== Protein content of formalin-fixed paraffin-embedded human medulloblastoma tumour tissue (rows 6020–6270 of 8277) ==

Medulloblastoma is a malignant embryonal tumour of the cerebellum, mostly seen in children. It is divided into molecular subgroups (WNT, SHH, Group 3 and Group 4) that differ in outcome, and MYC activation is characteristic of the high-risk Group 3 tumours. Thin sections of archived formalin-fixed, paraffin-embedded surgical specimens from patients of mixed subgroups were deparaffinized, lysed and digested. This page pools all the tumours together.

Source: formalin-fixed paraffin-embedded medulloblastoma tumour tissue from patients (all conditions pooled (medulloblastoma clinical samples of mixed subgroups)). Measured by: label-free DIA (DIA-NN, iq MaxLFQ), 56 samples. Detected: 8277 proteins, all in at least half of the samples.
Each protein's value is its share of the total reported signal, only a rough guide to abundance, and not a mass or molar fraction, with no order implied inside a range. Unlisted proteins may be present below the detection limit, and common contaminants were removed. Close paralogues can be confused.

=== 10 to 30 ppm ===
gene	description
AADAT	Kynurenine/alpha-aminoadipate aminotransferase, mitochondrial
ABCC4	ATP-binding cassette sub-family C member 4
AIF1L	Allograft inflammatory factor 1-like
ALCAM	CD166 antigen
AMBRA1	Activating molecule in BECN1-regulated autophagy protein 1
ANGEL2	Protein angel homolog 2
APBA1	Amyloid-beta A4 precursor protein-binding family A member 1
APCDD1	Protein APCDD1
ARFGEF2	Brefeldin A-inhibited guanine nucleotide-exchange protein 2
ARHGAP6	Rho GTPase-activating protein 6
ASAP2	Arf-GAP with SH3 domain, ANK repeat and PH domain-containing protein 2
ASCC1	Activating signal cointegrator 1 complex subunit 1
ATG13	Autophagy-related protein 13
ATG2A	Autophagy-related protein 2 homolog A
ATP7A	Copper-transporting ATPase 1
AVEN	Cell death regulator Aven
BAALC	Brain and acute leukemia cytoplasmic protein
BAZ2A	Bromodomain adjacent to zinc finger domain protein 2A
C19orf47	Uncharacterized protein C19orf47
C2CD2L	Phospholipid transfer protein C2CD2L
CALB1	Calbindin
CANT1	Soluble calcium-activated nucleotidase 1
CASKIN1	Caskin-1
CBX6	Chromobox protein homolog 6
CCNB1	G2/mitotic-specific cyclin-B1
CD81	CD81 antigen
CDH11	Cadherin-11
CDH6	Cadherin-6
CEP170B	Centrosomal protein of 170 kDa protein B
CEP43	Centrosomal protein 43
CEP44	Centrosomal protein of 44 kDa
CFD	Complement factor D
CHCHD1	Small ribosomal subunit protein mS37
CHD6	Chromodomain-helicase-DNA-binding protein 6
CHI3L1	Chitinase-3-like protein 1
CHM	Rab proteins geranylgeranyltransferase component A 1
CLK2	Dual specificity protein kinase CLK2
CMSS1	Protein CMSS1
COCH	Cochlin
COLGALT2	Procollagen galactosyltransferase 2
COQ3	Ubiquinone biosynthesis O-methyltransferase, mitochondrial
CROT	Peroxisomal carnitine O-octanoyltransferase
CRTC3	CREB-regulated transcription coactivator 3
CSNK1G3	Casein kinase I isoform gamma-3
CTH	Cystathionine gamma-lyase
CTNNBIP1	Beta-catenin-interacting protein 1
CTU1	Cytoplasmic tRNA 2-thiolation protein 1
CUL7	Cullin-7
DAGLA	Diacylglycerol lipase-alpha
DAO	D-amino-acid oxidase
DDX28	Probable ATP-dependent RNA helicase DDX28
DENND4A	C-myc promoter-binding protein
DFFB	DNA fragmentation factor subunit beta
DLGAP1	Disks large-associated protein 1
DNAJC30	DnaJ homolog subfamily C member 30, mitochondrial
DNTTIP1	Deoxynucleotidyltransferase terminal-interacting protein 1
DSCAML1	Cell adhesion molecule DSCAML1
DYNC2I2	Cytoplasmic dynein 2 intermediate chain 2
DYRK1B	Dual specificity tyrosine-phosphorylation-regulated kinase 1B
E2F4	Transcription factor E2F4
ECHDC3	Enoyl-CoA hydratase domain-containing protein 3, mitochondrial
ELMO1	Engulfment and cell motility protein 1
EXOSC3	Exosome complex component RRP40
FAM32A	Protein FAM32A
FBXO11	F-box only protein 11
FBXO7	F-box only protein 7
FCN3	Ficolin-3
FGFR1OP2	FGFR1 oncogene partner 2
FHIP1B	FHF complex subunit HOOK-interacting protein 1B
FKRP	Ribitol 5-phosphate transferase FKRP
FLRT3	Leucine-rich repeat transmembrane protein FLRT3
FMC1	Protein FMC1 homolog
FMNL1	Formin-like protein 1
FMNL3	Formin-like protein 3
FOXO3	Forkhead box protein O3
GCC2	GRIP and coiled-coil domain-containing protein 2
GGA3	ADP-ribosylation factor-binding protein GGA3
GID8	Glucose-induced degradation protein 8 homolog
GMPR	GMP reductase 1
GOLGA1	Golgin subfamily A member 1
GOLIM4	Golgi integral membrane protein 4
GPATCH1	G patch domain-containing protein 1
GTF2H1	General transcription factor IIH subunit 1
GTPBP6	Putative GTP-binding protein 6
GUCY1A2	Guanylate cyclase soluble subunit alpha-2
HAAO	3-hydroxyanthranilate 3,4-dioxygenase
HLA-DPB1	HLA class II histocompatibility antigen, DP beta 1 chain
HLCS	Biotin--protein ligase
HMGN2	Non-histone chromosomal protein HMG-17
HMOX1	Heme oxygenase 1
HOMER1	Homer protein homolog 1
HYCC1	Hyccin
ICA1L	Islet cell autoantigen 1-like protein
IFT122	Intraflagellar transport protein 122 homolog
IFT56	Intraflagellar transport protein 56
IFT88	Intraflagellar transport protein 88 homolog
IGDCC4	Immunoglobulin superfamily DCC subclass member 4
IGHV1-46	Immunoglobulin heavy variable 1-46
ING5	Inhibitor of growth protein 5
INPP5D	Phosphatidylinositol 3,4,5-trisphosphate 5-phosphatase 1
INPPL1	Phosphatidylinositol 3,4,5-trisphosphate 5-phosphatase 2
INSM1	Insulinoma-associated protein 1
INSM2	Insulinoma-associated protein 2
IRF9	Interferon regulatory factor 9
ITGA4	Integrin alpha-4
ITSN2	Intersectin-2
JADE3	Protein Jade-3
JAK1	Tyrosine-protein kinase JAK1
KANSL2	KAT8 regulatory NSL complex subunit 2
KAT6A	Histone acetyltransferase KAT6A
KCTD2	BTB/POZ domain-containing protein KCTD2
KDM3A	Lysine-specific demethylase 3A
KIF2C	Kinesin-like protein KIF2C
KLHDC4	Kelch domain-containing protein 4
L3HYPDH	Trans-3-hydroxy-L-proline dehydratase
LAIR1/LAIR2	Leukocyte-associated immunoglobulin-like receptor 1
LETMD1	LETM1 domain-containing protein 1
LGALS8	Galectin-8
LMBR1	Limb region 1 protein homolog
LMX1B/LMX1A	LIM homeobox transcription factor 1-beta
LONP2	Lon protease homolog 2, peroxisomal
LPA	Apolipoprotein(a)
LRIG2	Leucine-rich repeats and immunoglobulin-like domains protein 2
LRRFIP1	Leucine-rich repeat flightless-interacting protein 1
LRRN1	Leucine-rich repeat neuronal protein 1
LTBP1	Latent-transforming growth factor beta-binding protein 1
MAD2L1BP	MAD2L1-binding protein
MAGI2	Membrane-associated guanylate kinase, WW and PDZ domain-containing protein 2
MAN2B2	Epididymis-specific alpha-mannosidase
MAP2K3	Dual specificity mitogen-activated protein kinase kinase 3
MAP3K2	Mitogen-activated protein kinase kinase kinase 2
MAP3K5	Mitogen-activated protein kinase kinase kinase 5
MARS2	Methionine--tRNA ligase, mitochondrial
MOSPD2	Motile sperm domain-containing protein 2
MPND	MPN domain-containing protein
MRPL33	Large ribosomal subunit protein bL33m
MRPL57	Large ribosomal subunit protein mL63
MRTFB	Myocardin-related transcription factor B
MSANTD7	Myb/SANT-like DNA-binding domain-containing protein 7
MSL3	MSL complex subunit 3
MTHFR	Methylenetetrahydrofolate reductase (NADPH)
MTMR12	Myotubularin-related protein 12
MX1	Interferon-induced GTP-binding protein Mx1
MXRA5	Matrix-remodeling-associated protein 5
NAB1	NGFI-A-binding protein 1
NEUROD2	Neurogenic differentiation factor 2
NHEJ1	Non-homologous end-joining factor 1
NME6	Nucleoside diphosphate kinase 6
NSMCE1	Non-structural maintenance of chromosomes element 1 homolog
NT5C3A	Cytosolic 5'-nucleotidase 3A
NUBPL	Iron-sulfur cluster transfer protein NUBPL
OGDHL	2-oxoglutarate dehydrogenase-like, mitochondrial
OXSM	3-oxoacyl-[acyl-carrier-protein] synthase, mitochondrial
P3H4	Endoplasmic reticulum protein SC65
PAM	Peptidyl-glycine alpha-amidating monooxygenase
PDE5A	cGMP-specific 3',5'-cyclic phosphodiesterase
PEG10	Retrotransposon-derived protein PEG10
PGBD5	PiggyBac transposable element-derived protein 5
PHAF1	Phagosome assembly factor 1
PHETA1	Sesquipedalian-1
PHYHD1	Phytanoyl-CoA dioxygenase domain-containing protein 1
PIGO	GPI ethanolamine phosphate transferase 3, catalytic subunit
PISD	Phosphatidylserine decarboxylase proenzyme, mitochondrial
PLEKHA1	Pleckstrin homology domain-containing family A member 1
PLEKHA6	Pleckstrin homology domain-containing family A member 6
PLPPR3	Phospholipid phosphatase-related protein type 3
PMS1	PMS1 protein homolog 1
PNKD	Probable thioesterase PNKD
POLR3B	DNA-directed RNA polymerase III subunit RPC2
POM121C	Nuclear envelope pore membrane protein POM 121C
PPP1R14A	Protein phosphatase 1 regulatory subunit 14A
PPP1R1A	Protein phosphatase 1 regulatory subunit 1A
PPP1R1B	Protein phosphatase 1 regulatory subunit 1B
PRDM10	PR domain zinc finger protein 10
PRKRIP1	PRKR-interacting protein 1
PRODH	Proline dehydrogenase 1, mitochondrial
PRPS2	Ribose-phosphate pyrophosphokinase 2
PSME3IP1	PSME3-interacting protein
PTPRJ	Receptor-type tyrosine-protein phosphatase eta
QPCTL	Glutaminyl-peptide cyclotransferase-like protein
QRSL1	Glutamyl-tRNA(Gln) amidotransferase subunit A, mitochondrial
RAB32	Ras-related protein Rab-32
RAB34	Ras-related protein Rab-34
RAB39A	Ras-related protein Rab-39A
RAB3C	Ras-related protein Rab-3C
RASSF8	Ras association domain-containing protein 8
RBCK1	RanBP-type and C3HC4-type zinc finger-containing protein 1
RBFOX3	RNA binding protein fox-1 homolog 3
RBL2	Retinoblastoma-like protein 2
RCAN1	Calcipressin-1
RELL1	RELT-like protein 1
RETSAT	All-trans-retinol 13,14-reductase
RINT1	RAD50-interacting protein 1
RIOK1	Serine/threonine-protein kinase RIO1
RIPOR2	Rho family-interacting cell polarization regulator 2
SAMD4B	Protein Smaug homolog 2
SCG2	Secretogranin-2
SCML2	Sex comb on midleg-like protein 2
SELENOM	Selenoprotein M
SH3BP2	SH3 domain-binding protein 2
SHD	SH2 domain-containing adapter protein D
SHF	SH2 domain-containing adapter protein F
SIPA1L3	Signal-induced proliferation-associated 1-like protein 3
SLC30A1	Proton-coupled zinc antiporter SLC30A1
SLC43A3	Equilibrative nucleobase transporter 1
SMAD1	Mothers against decapentaplegic homolog 1
SPATS2	Spermatogenesis-associated serine-rich protein 2
SPNS1	Protein spinster homolog 1
SPRYD7	SPRY domain-containing protein 7
SPTY2D1	Protein SPT2 homolog
SRRM4	Serine/arginine repetitive matrix protein 4
STK32C	Serine/threonine-protein kinase 32C
STXBP2	Syntaxin-binding protein 2
SYAP1	Synapse-associated protein 1
SYTL4	Synaptotagmin-like protein 4
TADA2B	Transcriptional adapter 2-beta
TBC1D16	TBC1 domain family member 16
TBC1D4	TBC1 domain family member 4
TEAD1	Transcriptional enhancer factor TEF-1
TIMP1	Metalloproteinase inhibitor 1
TMEFF1	Tomoregulin-1
TMT1B	Thiol S-methyltransferase TMT1B
TMTC3	Protein O-mannosyl-transferase TMTC3
TOR1B	Torsin-1B
TPX2	Targeting protein for Xklp2
TRNAU1AP	tRNA selenocysteine 1-associated protein 1
TRPM3	Transient receptor potential cation channel subfamily M member 3
TYW1	S-adenosyl-L-methionine-dependent tRNA 4-demethylwyosine synthase TYW1
UBE2B	Ubiquitin-conjugating enzyme E2 B
UBE2F	NEDD8-conjugating enzyme UBE2F
UNC5D	Netrin receptor UNC5D
UTP15	U3 small nucleolar RNA-associated protein 15 homolog
VAV2	Guanine nucleotide exchange factor VAV2
VGLL4	Transcription cofactor vestigial-like protein 4
VMA22	Vacuolar ATPase assembly protein VMA22
WASHC2A/WASHC2C	WASH complex subunit 2A
WDR3	WD repeat-containing protein 3
WDR89	WD repeat-containing protein 89
WIPF3	WAS/WASL-interacting protein family member 3
YIPF3	Protein YIPF3
ZBED1	E3 SUMO-protein ligase ZBED1
ZBTB14	Zinc finger and BTB domain-containing protein 14
ZC3H6	Zinc finger CCCH domain-containing protein 6
ZCRB1	Zinc finger CCHC-type and RNA-binding motif-containing protein 1
ZFYVE9	Zinc finger FYVE domain-containing protein 9
ZNF273	Zinc finger protein 273
ZNF280D	Zinc finger protein 280D
ZNF460	Zinc finger protein 460
ZNF48	Zinc finger protein 48
ZNF91	Zinc finger protein 91
ZNHIT2	Zinc finger HIT domain-containing protein 2